== ATP-binding protein (CD630_14170) in Clostridioides difficile [Q18BT6] ==

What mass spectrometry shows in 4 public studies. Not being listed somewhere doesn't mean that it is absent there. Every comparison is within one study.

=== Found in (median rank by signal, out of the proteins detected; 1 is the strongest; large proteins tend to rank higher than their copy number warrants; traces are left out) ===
• cultured cells (Clostridioides difficile with Agathobacter rectalis)	no. 320 of 1700 (1 study)
• cultured cells	no. 360 of 1600 (3 studies, 250 to 410)

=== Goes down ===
• spores vs vegetative cells — spores of Clostridioides difficile 630 vs vegetative cells of Clostridioides difficile 630 grown in culture — 4.2× (n=3)